Hordeum vulgare A0A287QYS2 – Uncharacterized protein

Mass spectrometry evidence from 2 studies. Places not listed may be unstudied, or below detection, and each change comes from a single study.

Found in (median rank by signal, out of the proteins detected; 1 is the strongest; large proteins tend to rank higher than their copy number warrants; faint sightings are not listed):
- shoot: rank 400 of 1800 (1 study)
- root: rank 450 of 1900 (1 study)
- root tip: rank 710 of 3900 (1 study)

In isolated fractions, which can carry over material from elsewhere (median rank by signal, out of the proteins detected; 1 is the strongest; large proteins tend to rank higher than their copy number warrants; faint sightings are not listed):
- root tip, chromosome-depleted fraction: rank 560 of 4200 (1 study)
- root tip, chromosomes: rank 540 of 3400 (1 study)